## Macaca fascicularis PDCD5 (Programmed cell death 5)

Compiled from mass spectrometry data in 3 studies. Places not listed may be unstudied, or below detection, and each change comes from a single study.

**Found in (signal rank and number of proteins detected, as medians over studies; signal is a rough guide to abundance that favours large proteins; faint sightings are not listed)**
• spinal cord: rank 920 of 5200 (1 study)
• cerebral cortex: rank 1200 of 5300 (1 study)
• liver: rank 1800 of 4300 (1 study)

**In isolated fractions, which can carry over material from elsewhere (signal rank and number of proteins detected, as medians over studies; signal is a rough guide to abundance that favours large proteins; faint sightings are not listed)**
• cerebral cortex, synaptosomes: rank 1500 of 7900 (1 study)